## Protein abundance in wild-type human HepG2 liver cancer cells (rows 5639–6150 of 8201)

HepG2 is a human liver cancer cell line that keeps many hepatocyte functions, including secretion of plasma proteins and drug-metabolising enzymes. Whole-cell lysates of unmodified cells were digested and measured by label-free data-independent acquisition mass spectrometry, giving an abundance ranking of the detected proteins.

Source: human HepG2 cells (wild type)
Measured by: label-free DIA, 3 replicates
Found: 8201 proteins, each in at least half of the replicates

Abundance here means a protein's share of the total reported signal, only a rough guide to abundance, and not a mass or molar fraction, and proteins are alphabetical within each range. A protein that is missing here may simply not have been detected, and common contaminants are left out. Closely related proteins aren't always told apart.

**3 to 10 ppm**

| gene name | protein |
| --- | --- |
| AADAT | Kynurenine/alpha-aminoadipate aminotransferase, mitochondrial |
| ABCB11 | Bile salt export pump |
| ABCC4 | ATP-binding cassette sub-family C member 4 |
| ABR | Active breakpoint cluster region-related protein |
| ACACB | Acetyl-CoA carboxylase 2 |
| ACAD11 | Acyl-CoA dehydrogenase family member 11 |
| ACP6 | Lysophosphatidic acid phosphatase type 6 |
| ACYP1 | Acylphosphatase-1 |
| ADAT2 | tRNA-specific adenosine deaminase 2 |
| AEBP2 | Zinc finger protein AEBP2 |
| AFF4 | AF4/FMR2 family member 4 |
| AFG2B | ATPase family gene 2 protein homolog B |
| AFTPH | Aftiphilin |
| AGAP1 | Arf-GAP with GTPase, ANK repeat and PH domain-containing protein 1 |
| AGO1 | Protein argonaute-1 |
| AKAP10 | A-kinase anchor protein 10, mitochondrial |
| AKAP11 | A-kinase anchor protein 11 |
| AKTIP | AKT-interacting protein |
| ALAS1 | 5-aminolevulinate synthase, non-specific, mitochondrial |
| ALKBH1 | Nucleic acid dioxygenase ALKBH1 |
| ALKBH4 | Alpha-ketoglutarate-dependent dioxygenase alkB homolog 4 |
| ANAPC10 | Anaphase-promoting complex subunit 10 |
| ANK2 | Ankyrin 2 |
| ANKRD50 | Ankyrin repeat domain-containing protein 50 |
| ANKZF1 | tRNA endonuclease ANKZF1 |
| ANO10 | Anoctamin-10 |
| ANXA9 | Annexin A9 |
| AOC1 | Diamine oxidase [copper-containing] |
| AP4M1 | AP-4 complex subunit mu-1 |
| APP | Amyloid-beta precursor protein |
| AQP11 | Aquaporin-11 |
| ARB2A | Cotranscriptional regulator ARB2A |
| ARID3B | AT-rich interactive domain-containing protein 3B |
| ARK2N | Protein ARK2N |
| ARL6IP6 | ADP-ribosylation factor-like protein 6-interacting protein 6 |
| ARNT | Aryl hydrocarbon receptor nuclear translocator |
| ASAP3 | Arf-GAP with SH3 domain, ANK repeat and PH domain-containing protein 3 |
| ASB9 | Ankyrin repeat and SOCS box protein 9 |
| ATP11C | Phospholipid-transporting ATPase IG |
| ATP2B4 | Plasma membrane calcium-transporting ATPase 4 |
| ATP7A | Copper-transporting ATPase 1 |
| ATP7B | Copper-transporting ATPase 2 |
| ATP9A | Probable phospholipid-transporting ATPase IIA |
| ATP9B | Probable phospholipid-transporting ATPase IIB |
| BANP | Protein BANP |
| BBS2 | BBSome complex member BBS2 |
| BCL9L | B-cell CLL/lymphoma 9-like protein |
| BECN1 | Beclin-1 |
| BEND3 | BEN domain-containing protein 3 |
| BIN3 | Bridging integrator 3 |
| BIRC2 | Baculoviral IAP repeat-containing protein 2 |
| BLOC1S2 | Biogenesis of lysosome-related organelles complex 1 subunit 2 |
| BLOC1S3 | Biogenesis of lysosome-related organelles complex 1 subunit 3 |
| BLTP3B | Bridge-like lipid transfer protein family member 3B |
| BNIP3 | BCL2/adenovirus E1B 19 kDa protein-interacting protein 3 |
| BOD1 | Biorientation of chromosomes in cell division protein 1 |
| BORCS5 | BLOC-1-related complex subunit 5 |
| BRAF | Serine/threonine-protein kinase B-raf |
| BRD7 | Bromodomain containing 7 |
| BRPF3 | Bromodomain and PHD finger-containing protein 3 |
| BTBD2 | BTB/POZ domain-containing protein 2 |
| C15orf38-AP3S2 | Arpin |
| C15orf40 | UPF0235 protein C15orf40 |
| C2CD5 | C2 domain-containing protein 5 |
| C2orf69 | Mitochondrial protein C2orf69 |
| C4B | Complement C4-B |
| C5orf24 | UPF0461 protein C5orf24 |
| CAB39L | Calcium-binding protein 39-like |
| CAMSAP2 | Calmodulin-regulated spectrin-associated protein 2 |
| CARD19 | Caspase recruitment domain-containing protein 19 |
| CASC3 | Protein CASC3 |
| CASP2 | Caspase-2 |
| CBLB | E3 ubiquitin-protein ligase CBL-B |
| CCDC117 | Coiled-coil domain-containing protein 117 |
| CCDC85C | Coiled-coil domain-containing protein 85C |
| CCNL2 | Cyclin-L2 |
| CENPA | Histone H3-like centromeric protein A |
| CENPM | Centromere protein M |
| CENPO | Centromere protein O |
| CENPS | Centromere protein S |
| CEP170 | Centrosomal protein of 170 kDa |
| CEP170B | Centrosomal protein of 170 kDa protein B |
| CEP192 | Centrosomal protein of 192 kDa |
| CES3 | Carboxylesterase 3 |
| CHAC2 | Glutathione-specific gamma-glutamylcyclotransferase 2 |
| CHCHD4 | Mitochondrial intermembrane space import and assembly protein 40 |
| CHKB | Choline/ethanolamine kinase |
| CHMP2B | Charged multivesicular body protein 2b |
| CHST3 | Carbohydrate sulfotransferase 3 |
| CHTF18 | Chromosome transmission fidelity protein 18 homolog |
| CIR1 | Corepressor interacting with RBPJ 1 |
| CKS1B | Cyclin-dependent kinases regulatory subunit 1 |
| CLASP2 | CLIP-associating protein 1 |
| CLK2 | Dual specificity protein kinase CLK2 |
| CLMN | Calmin |
| CLSTN3 | Calsyntenin-3 |
| CMTM6 | CKLF-like MARVEL transmembrane domain-containing protein 6 |
| CNNM4 | Metal transporter CNNM4 |
| COBL | Protein cordon-bleu |
| COCH | Cochlin |
| COMMD7 | COMM domain-containing protein 7 |
| COX16 | Cytochrome c oxidase assembly protein COX16 homolog, mitochondrial |
| COX17 | Cytochrome c oxidase copper chaperone |
| COX19 | Cytochrome c oxidase assembly protein COX19 |
| COX7B | Cytochrome c oxidase subunit 7B, mitochondrial |
| CPE | Carboxypeptidase E |
| CPN1 | Carboxypeptidase N catalytic chain |
| CRADD | Death domain-containing protein CRADD |
| CRBN | Protein cereblon |
| CRCP | DNA-directed RNA polymerase III subunit RPC9 |
| CRLF3 | Cytokine receptor-like factor 3 |
| CROCC | Rootletin |
| CSRP2 | Cysteine and glycine-rich protein 2 |
| CYB5R4 | Cytochrome b5 reductase 4 |
| DAB2 | Disabled homolog 2 |
| DAPK1 | Death-associated protein kinase 1 |
| DCAF5 | DDB1- and CUL4-associated factor 5 |
| DCBLD1 | Discoidin, CUB and LCCL domain-containing protein 1 |
| DCP2 | m7GpppN-mRNA hydrolase |
| DDX19B | ATP-dependent RNA helicase DDX19B |
| DENND2B | DENN domain-containing protein 2B |
| DENND5B | DENN domain-containing protein 5B |
| DENND6A | Protein DENND6A |
| DEPDC1B | DEP domain-containing protein 1B |
| DIAPH2 | Protein diaphanous homolog 2 |
| DIPK2A | Divergent protein kinase domain 2A |
| DKK1 | Dickkopf-related protein 1 |
| DMAC2 | Distal membrane-arm assembly complex protein 2 |
| DNAJB9 | DnaJ homolog subfamily B member 9 |
| DNAJC17 | DnaJ homolog subfamily C member 17 |
| DNAJC25 | DnaJ homolog subfamily C member 25 |
| DNAJC30 | DnaJ homolog subfamily C member 30, mitochondrial |
| DNASE2 | Deoxyribonuclease-2-alpha |
| DOT1L | Histone-lysine N-methyltransferase, H3 lysine-79 specific |
| DPH2 | 2-(3-amino-3-carboxypropyl)histidine synthase subunit 2 |
| DPH6 | Diphthine--ammonia ligase |
| DPM3 | Dolichol-phosphate mannosyltransferase subunit 3 |
| DSCC1 | Sister chromatid cohesion protein DCC1 |
| DTL | Denticleless protein homolog |
| DTNBP1 | Dysbindin |
| EAF1 | ELL-associated factor 1 |
| ECD | Protein ecdysoneless homolog |
| EDEM2 | ER degradation-enhancing alpha-mannosidase-like protein 2 |
| EHMT1 | Histone-lysine N-methyltransferase EHMT1 |
| EIF2AK3 | Eukaryotic translation initiation factor 2-alpha kinase 3 |
| ELF1 | ETS-related transcription factor Elf-1 |
| ELOA | Elongin-A |
| ELP6 | Elongator complex protein 6 |
| ENOSF1 | Mitochondrial enolase superfamily member 1 |
| ENTPD2 | Ectonucleoside triphosphate diphosphohydrolase 2 |
| ENTPD7 | Ectonucleoside triphosphate diphosphohydrolase 7 |
| EP400 | E1A-binding protein p400 |
| EPC2 | Enhancer of polycomb homolog 2 |
| EPM2AIP1 | EPM2A-interacting protein 1 |
| ERVK3-1 | Endogenous retrovirus group K3 member 1 |
| EXD2 | Exonuclease 3'-5' domain-containing protein 2 |
| EXTL2 | Exostosin-like 2 |
| F11 | Coagulation factor XI |
| FAM118A | Protein FAM118A |
| FAM118B | Protein FAM118B |
| FAM185A | Protein FAM185A |
| FAM20B | Glycosaminoglycan xylosylkinase |
| FASTKD3 | FAST kinase domain-containing protein 3, mitochondrial |
| FBXL6 | F-box/LRR-repeat protein 6 |
| FBXO21 | F-box only protein 21 |
| FBXO3 | F-box only protein 3 |
| FBXO9 | F-box only protein 9 |
| FCSK | L-fucose kinase |
| FEM1B | Protein fem-1 homolog B |
| FERMT3 | Fermitin family homolog 3 |
| FHIP2B | FHF complex subunit HOOK-interacting protein 2B |
| FLVCR1 | Choline/ethanolamine transporter FLVCR1 |
| FLVCR2 | Choline/ethanolamine transporter FLVCR2 |
| FST | Follistatin |
| FUT8 | Alpha-(1,6)-fucosyltransferase |
| FZD5 | Frizzled-5 |
| G6PC3 | Glucose-6-phosphatase 3 |
| GALNT4 | Polypeptide N-acetylgalactosaminyltransferase 4 |
| GATAD1 | GATA zinc finger domain-containing protein 1 |
| GCH1 | GTP cyclohydrolase 1 |
| GCNT3 | Beta-1,3-galactosyl-O-glycosyl-glycoprotein beta-1,6-N-acetylglucosaminyltransferase 3 |
| GDE1 | Glycerophosphodiester phosphodiesterase 1 |
| GEMIN7 | Gem-associated protein 7 |
| GET1 | Guided entry of tail-anchored proteins factor 1 |
| GFER | FAD-linked sulfhydryl oxidase ALR |
| GNAI1 | Guanine nucleotide-binding protein G(i) subunit alpha-1 |
| GNG4 | Guanine nucleotide-binding protein G(I)/G(S)/G(O) subunit gamma-4 |
| GON7 | EKC/KEOPS complex subunit GON7 |
| GPALPP1 | GPALPP motifs-containing protein 1 |
| GPC1 | Glypican-1 |
| GPCPD1 | Glycerophosphocholine phosphodiesterase GPCPD1 |
| GREB1 | Protein GREB1 |
| GSKIP | GSK3B-interacting protein |
| GTF2H3 | General transcription factor IIH subunit 3 |
| GYG2 | Glycogenin-2 |
| HAUS2 | HAUS augmin-like complex subunit 2 |
| HDAC3 | Histone deacetylase 3 |
| HERC4 | Probable E3 ubiquitin-protein ligase HERC4 |
| HINT3 | Adenosine 5'-monophosphoramidase HINT3 |
| HMBOX1 | Homeobox-containing protein 1 |
| HMG20A | High mobility group protein 20A |
| HMGN4 | High mobility group nucleosome-binding domain-containing protein 4 |
| HUS1 | Checkpoint protein HUS1 |
| ICOSLG | ICOS ligand |
| IFFO1 | Non-homologous end joining factor IFFO1 |
| IFNAR2-IL10RB | Interferon alpha/beta receptor 2 |
| IFRD1 | Interferon-related developmental regulator 1 |
| IGDCC3 | Immunoglobulin superfamily DCC subclass member 3 |
| IKBKB | Inhibitor of nuclear factor kappa-B kinase subunit beta |
| IL6ST | Interleukin-6 receptor subunit beta |
| IMPACT | Protein IMPACT |
| INCENP | Inner centromere protein |
| ING5 | Inhibitor of growth protein 5 |
| INO80B | INO80 complex subunit B |
| INO80C | INO80 complex subunit C |
| INPPL1 | Phosphatidylinositol 3,4,5-trisphosphate 5-phosphatase 2 |
| INTS10 | Integrator complex subunit 10 |
| INTS15 | Integrator complex subunit 15 |
| INTS2 | Integrator complex subunit 2 |
| INTS5 | Integrator complex subunit 5 |
| IRAK4 | Interleukin-1 receptor-associated kinase 4 |
| IVNS1ABP | Influenza virus NS1A-binding protein |
| JRK | Jerky protein homolog |
| JTB | Protein JTB |
| JUND | Transcription factor JunD |
| KCNAB2 | Voltage-gated potassium channel subunit beta-2 |
| KCTD10 | BTB/POZ domain-containing adapter for CUL3-mediated RhoA degradation protein 3 |
| KCTD14 | BTB/POZ domain-containing protein KCTD14 |
| KCTD9 | BTB/POZ domain-containing protein KCTD9 |
| KDM4B | Lysine-specific demethylase 4B |
| KDSR | 3-ketodihydrosphingosine reductase |
| KIF14 | Kinesin-like protein KIF14 |
| KIF18B | Kinesin-like protein KIF18B |
| KIF20B | Kinesin-like protein KIF20B |
| KIF23 | Kinesin-like protein |
| KLHL9 | Kelch-like protein 9 |
| KRAS | GTPase KRas |
| L2HGDH | L-2-hydroxyglutarate dehydrogenase, mitochondrial |
| LCMT2 | tRNA wybutosine-synthesizing protein 4 |
| LENG8 | Leukocyte receptor cluster member 8 |
| LIMD1 | LIM domain-containing protein 1 |
| LIN54 | Protein lin-54 homolog |
| LIPT2 | Octanoyl-[acyl-carrier-protein]:protein N-octanoyltransferase LIPT2, mitochondrial |
| LMBRD1 | Lysosomal cobalamin transport escort protein LMBD1 |
| LMF1 | Lipase maturation factor 1 |
| LPIN2 | Phosphatidate phosphatase LPIN2 |
| LRR1 | Leucine-rich repeat protein 1 |
| LYRM7 | Complex III assembly factor LYRM7 |
| LYSMD1 | LysM and putative peptidoglycan-binding domain-containing protein 1 |
| LZTFL1 | Leucine zipper transcription factor-like protein 1 |
| MACO1 | Macoilin |
| MAGED4 | Melanoma-associated antigen D4 |
| MAP3K7 | Mitogen-activated protein kinase kinase kinase 7 |
| MAP7D1 | MAP7 domain-containing protein 1 |
| MAP7D2 | MAP7 domain-containing protein 2 |
| MCUR1 | Mitochondrial calcium uniporter regulator 1 |
| MED11 | Mediator of RNA polymerase II transcription subunit 11 |
| MED13 | Mediator of RNA polymerase II transcription subunit 13 |
| MED14 | Mediator of RNA polymerase II transcription subunit 14 |
| MED28 | Mediator of RNA polymerase II transcription subunit 28 |
| MED29 | Mediator of RNA polymerase II transcription subunit 29 |
| MED8 | Mediator of RNA polymerase II transcription subunit 8 |
| MERTK | Tyrosine-protein kinase Mer |
| METTL2B | tRNA N(3)-cytidine methyltransferase METTL2B |
| MICA | MHC class I polypeptide-related sequence A |
| MINDY1 | Ubiquitin carboxyl-terminal hydrolase MINDY-1 |
| MIS12 | Protein MIS12 homolog |
| MLKL | Mixed lineage kinase domain-like protein |
| MMADHC | Cobalamin trafficking protein CblD |
| MND1 | Meiotic nuclear division protein 1 homolog |
| MOB2 | MOB kinase activator 2 |
| MPHOSPH8 | M-phase phosphoprotein 8 |
| MPV17L2 | Mpv17-like protein 2 |
| MRPL32 | Large ribosomal subunit protein bL32m |
| MRPL33 | Large ribosomal subunit protein bL33m |
| MRPL52 | Large ribosomal subunit protein mL52 |
| MT2A | Metallothionein-2 |
| MTARC2 | Mitochondrial amidoxime reducing component 2 |
| MTFR1 | Mitochondrial fission regulator 1 |
| MTG2 | Mitochondrial ribosome-associated GTPase 2 |
| MTHFR | Methylenetetrahydrofolate reductase (NADPH) |
| MTMR14 | Phosphatidylinositol-3,5-bisphosphate 3-phosphatase MTMR14 |
| MTSS1 | Protein MTSS 1 |
| MYBL2 | Myb-related protein B |
| MYC | Myc proto-oncogene protein |
| MYO19 | Unconventional myosin-XIX |
| MYO1A | Unconventional myosin-Ia |
| MYO9B | Unconventional myosin-IXb |
| NARF | Nuclear prelamin A recognition factor |
| NAT14 | Probable N-acetyltransferase 14 |
| NAT8L | N-acetylaspartate synthetase |
| NBEA | Neurobeachin |
| NBEAL1 | Neurobeachin-like protein 1 |
| NCKAP5L | Nck-associated protein 5-like |
| NCR3LG1 | Natural cytotoxicity triggering receptor 3 ligand 1 |
| NDUFAF1 | Complex I intermediate-associated protein 30, mitochondrial |
| NECAP1 | Adaptin ear-binding coat-associated protein 1 |
| NEDD1 | Protein NEDD1 |
| NFKBIA | NF-kappa-B inhibitor alpha |
| NGRN | Neugrin |
| NHERF2 | Na(+)/H(+) exchange regulatory cofactor NHE-RF2 |
| NINJ1 | Ninjurin-1 |
| NMI | N-myc-interactor |
| NMRAL1 | NmrA-like family domain-containing protein 1 |
| NMT2 | Glycylpeptide N-tetradecanoyltransferase 2 |
| NR2F2 | COUP transcription factor 2 |
| NUFIP1 | FMR1-interacting protein NUFIP1 |
| NXT2 | NTF2-related export protein 2 |
| OCLN | Occludin |
| OSBPL10 | Oxysterol-binding protein-related protein 10 |
| OTUD7B | OTU domain-containing protein 7B |
| OXNAD1 | Oxidoreductase NAD-binding domain-containing protein 1 |
| PALS1 | Protein PALS1 |
| PANK2 | Pantothenate kinase 2, mitochondrial |
| PANK3 | Pantothenate kinase 3 |
| PANX1 | Pannexin-1 |
| PARL | Presenilin-associated rhomboid-like protein, mitochondrial |
| PARPBP | PCNA-interacting partner |
| PASK | PAS domain-containing serine/threonine-protein kinase |
| PCBP4 | Poly(rC)-binding protein 4 |
| PCDHB2 | Protocadherin beta-2 |
| PCNX3 | Pecanex-like protein 3 |
| PCYOX1L | Prenylcysteine oxidase 1-like |
| PDCD2 | Programmed cell death protein 2 |
| PDLIM2 | PDZ and LIM domain protein 2 |
| PDP1 | [Pyruvate dehydrogenase [acetyl-transferring]]-phosphatase 1, mitochondrial |
| PDZD8 | PDZ domain-containing protein 8 |
| PEDS1 | Plasmanylethanolamine desaturase 1 |
| PEX26 | Peroxisome assembly protein 26 |
| PFKP | ATP-dependent 6-phosphofructokinase, platelet type |
| PGK2 | Phosphoglycerate kinase 2 |
| PHRF1 | PHD and RING finger domain-containing protein 1 |
| PIGO | GPI ethanolamine phosphate transferase 3, catalytic subunit |
| PIGW | Glucosaminyl-phosphatidylinositol-acyltransferase PIGW |
| PIK3R1 | Phosphatidylinositol 3-kinase regulatory subunit alpha |
| PITPNM1 | Membrane-associated phosphatidylinositol transfer protein 1 |
| PLCXD1 | PI-PLC X domain-containing protein 1 |
| PLEKHA1 | Pleckstrin homology domain-containing family A member 1 |
| PLEKHA2 | Pleckstrin homology domain-containing family A member 2 |
| PLEKHA8 | Pleckstrin homology domain-containing family A member 8 |
| PLEKHF1 | Pleckstrin homology domain-containing family F member 1 |
| PLEKHF2 | Pleckstrin homology domain-containing family F member 2 |
| PLXND1 | Plexin-D1 |
| PMM1 | Phosphomannomutase 1 |
| PNPLA2 | Patatin-like phospholipase domain-containing protein 2 |
| POLR3H | DNA-directed RNA polymerase III subunit RPC8 |
| POMP | Proteasome maturation protein |
| PPFIA1 | Liprin-alpha-1 |
| PPFIBP2 | Liprin-beta-2 |
| PPP1R14B | Protein phosphatase 1 regulatory subunit 14B |
| PPP1R18 | Phostensin |
| PPP1R9A | Neurabin-1 |
| PPP1R9B | Neurabin-2 |
| PRDM10 | PR domain zinc finger protein 10 |
| PRG4 | Proteoglycan 4 |
| PRMT6 | Protein arginine N-methyltransferase 6 |
| PROC | Vitamin K-dependent protein C |
| PRUNE1 | Exopolyphosphatase PRUNE1 |
| PTCD2 | Pentatricopeptide repeat-containing protein 2, mitochondrial |
| PTER | N-acetyltaurine hydrolase |
| PTPRS | Receptor-type tyrosine-protein phosphatase S |
| PYCARD | Apoptosis-associated speck-like protein containing a CARD |
| PYURF | Protein preY, mitochondrial |
| RAB24 | Ras-related protein Rab-24 |
| RAB4B | Ras-related protein Rab-4B |
| RAB9A | Ras-related protein Rab-9A |
| RACGAP1 | Rac GTPase-activating protein 1 |
| RAD51AP1 | RAD51-associated protein 1 |
| RAD51C | DNA repair protein RAD51 homolog 3 |
| RAD54L | DNA repair and recombination protein RAD54-like |
| RAD54L2 | Helicase ARIP4 |
| RBL1 | Retinoblastoma-like protein 1 |
| RBM45 | RNA-binding protein 45 |
| RCOR3 | REST corepressor 3 |
| REEP4 | Receptor expression-enhancing protein 4 |
| RIC1 | Guanine nucleotide exchange factor subunit RIC1 |
| RIPK1 | Receptor-interacting serine/threonine-protein kinase 1 |
| RLIG1 | RNA ligase 1 |
| RMC1 | Regulator of MON1-CCZ1 complex |
| RNF126 | E3 ubiquitin-protein ligase RNF126 |
| RNF138 | E3 ubiquitin-protein ligase RNF138 |
| RPS6KB1 | Ribosomal protein S6 kinase beta-1 |
| RSRC1 | Serine/Arginine-related protein 53 |
| RWDD2B | RWD domain-containing protein 2B |
| SARAF | Store-operated calcium entry-associated regulatory factor |
| SBF2 | Myotubularin-related protein 13 |
| SC5D | Lathosterol oxidase |
| SCRN2 | Secernin-2 |
| SDHAF3 | Succinate dehydrogenase assembly factor 3, mitochondrial |
| SELENOS | Selenoprotein S |
| SERINC1 | Serine incorporator 1 |
| SERPINA6 | Corticosteroid-binding globulin |
| SEZ6L2 | Seizure 6-like protein 2 |
| SGF29 | SAGA-associated factor 29 |
| SGK2 | Serine/threonine-protein kinase Sgk2 |
| SH3PXD2B | SH3 and PX domain-containing protein 2B |
| SHARPIN | Sharpin |
| SHF | Src homology 2 domain containing F |
| SIVA1 | Apoptosis regulatory protein Siva |
| SKA1 | SKA complex subunit 1 |
| SLC12A2 | Solute carrier family 12 member 2 |
| SLC17A5 | Sialin |
| SLC19A2 | Thiamine transporter 1 |
| SLC20A1 | Sodium-dependent phosphate transporter 1 |
| SLC22A23 | Solute carrier family 22 member 23 |
| SLC25A32 | Solute carrier family 25 member 32 |
| SLC25A40 | Mitochondrial glutathione transporter SLC25A40 |
| SLC26A6 | Solute carrier family 26 member 6 |
| SLC2A4 | Solute carrier family 2, facilitated glucose transporter member 4 |
| SLC2A8 | Solute carrier family 2, facilitated glucose transporter member 8 |
| SLC35B1 | Solute carrier family 35 member B1 |
| SLC39A10 | Zinc transporter ZIP10 |
| SLC4A7 | Anion exchange protein |
| SLC6A9 | Sodium- and chloride-dependent glycine transporter 1 |
| SMYD2 | N-lysine methyltransferase SMYD2 |
| SMYD4 | Protein-lysine N-methyltransferase SMYD4 |
| SNX15 | Sorting nexin-15 |
| SNX21 | Sorting nexin-21 |
| SNX30 | Sorting nexin-30 |
| SNX7 | Sorting nexin-7 |
| SOX5 | Transcription factor SOX-5 |
| SPAG5 | Sperm-associated antigen 5 |
| SPECC1 | Cytospin-B |
| STAT6 | Signal transducer and activator of transcription 6 |
| STEEP1 | STING ER exit protein |
| STIM2 | Stromal interaction molecule 2 |
| STK11 | Serine/threonine-protein kinase STK11 |
| STYX | Serine/threonine/tyrosine-interacting protein |
| SUPT20H | Transcription factor SPT20 homolog |
| SUPT7L | STAGA complex 65 subunit gamma |
| SYNE3 | Nesprin-3 |
| TADA2B | Transcriptional adapter 2-beta |
| TAF12 | Transcription initiation factor TFIID subunit 12 |
| TAF4 | Transcription initiation factor TFIID subunit 4 |
| TAF7 | Transcription initiation factor TFIID subunit 7 |
| TARBP1 | tRNA (guanosine(18)-2'-O)-methyltransferase TARBP1 |
| TBC1D17 | TBC1 domain family member 17 |
| TCEAL1 | Transcription elongation factor A protein-like 1 |
| TCF12 | Transcription factor 12 |
| TDRP | Testis development-related protein |
| TEAD3 | Transcriptional enhancer factor TEF-5 |
| TECPR2 | Tectonin beta-propeller repeat-containing protein 2 |
| TEX2 | Testis-expressed protein 2 |
| TFDP1 | Transcription factor Dp-1 |
| THEM4 | Acyl-coenzyme A thioesterase THEM4 |
| TIMM10B | Mitochondrial import inner membrane translocase subunit Tim10 B |
| TMC6 | Transmembrane channel-like protein 6 |
| TMEM104 | Transmembrane protein 104 |
| TMEM167B | Protein kish-B |
| TMEM168 | Transmembrane protein 168 |
| TMEM209 | Transmembrane protein 209 |
| TMEM51 | Transmembrane protein 51 |
| TMUB1 | Transmembrane and ubiquitin like domain containing 1 |
| TONSL | Tonsoku-like protein |
| TOR2A | Torsin-2A |
| TOR3A | Torsin-3A |
| TPST1 | Protein-tyrosine sulfotransferase 1 |
| TRAPPC10 | Trafficking protein particle complex subunit 10 |
| TRAPPC9 | Trafficking protein particle complex subunit 9 |
| TRIAP1 | TP53-regulated inhibitor of apoptosis 1 |
| TRIM56 | E3 ubiquitin-protein ligase TRIM56 |
| TRPV2 | Transient receptor potential cation channel subfamily V member 2 |
| TSC22D2 | TSC22 domain family protein 2 |
| TSKU | Tsukushi |
| TSPAN4 | Tetraspanin-4 |
| TTC17 | Tetratricopeptide repeat protein 17 |
| TTC21B | Tetratricopeptide repeat protein 21B |
| TTYH3 | Protein tweety homolog 3 |
| TUBGCP4 | Gamma-tubulin complex component 4 |
| TYMP | Thymidine phosphorylase |
| UBAC1 | Ubiquitin-associated domain-containing protein 1 |
| UBAP1 | Ubiquitin-associated protein 1 |
| UBE2A | Ubiquitin-conjugating enzyme E2 A |
| UBE2E1 | Ubiquitin-conjugating enzyme E2 E1 |
| UBE2J1 | Ubiquitin-conjugating enzyme E2 J1 |
| UBL7 | Ubiquitin-like protein 7 |
| UBTD2 | Ubiquitin domain-containing protein 2 |
| UCK1 | Uridine-cytidine kinase 1 |
| ULK3 | Serine/threonine-protein kinase ULK3 |
| VHL | von Hippel-Lindau disease tumor suppressor |
| VPS13B | Intermembrane lipid transfer protein VPS13B |
| VPS8 | Vacuolar protein sorting-associated protein 8 homolog |
| VRK3 | Serine/threonine-protein kinase VRK3 |
| WASF1 | Actin-binding protein WASF1 |
| WDFY2 | WD repeat and FYVE domain-containing protein 2 |
| WDR20 | WD repeat-containing protein 20 |
| WDR37 | WD repeat-containing protein 37 |
| WDR59 | GATOR2 complex protein WDR59 |
| WDSUB1 | WD repeat, SAM and U-box domain-containing protein 1 |
| WIPI1 | WD repeat domain phosphoinositide-interacting protein 1 |
| WRAP53 | Telomerase Cajal body protein 1 |
| WRAP73 | WD repeat-containing protein WRAP73 |
| YEATS4 | YEATS domain-containing protein 4 |
| YJU2B | Probable splicing factor YJU2B |
| YOD1 | Ubiquitin thioesterase OTU1 |
| ZBTB40 | Zinc finger and BTB domain-containing protein 40 |
| ZBTB44 | Zinc finger and BTB domain-containing protein 44 |
| ZC2HC1A | Zinc finger C2HC domain-containing protein 1A |
| ZCCHC4 | rRNA N(6)-adenosine-methyltransferase ZCCHC4 |
| ZDHHC17 | Palmitoyltransferase ZDHHC17 |
| ZFAND1 | AN1-type zinc finger protein 1 |
| ZFAND2B | AN1-type zinc finger protein 2B |
| ZFC3H1 | Zinc finger C3H1 domain-containing protein |
| ZNF143 | Zinc finger protein 143 |
| ZNF148 | Zinc finger protein 148 |
| ZNF318 | Zinc finger protein 318 |
| ZNF451 | E3 SUMO-protein ligase ZNF451 |
| ZNF574 | Zinc finger protein 574 |
| ZNF768 | Zinc finger protein 768 |
| ZNHIT6 | Box C/D snoRNA protein 1 |
| ZNRF1 | E3 ubiquitin-protein ligase ZNRF1 |
| ZRANB3 | DNA annealing helicase and endonuclease ZRANB3 |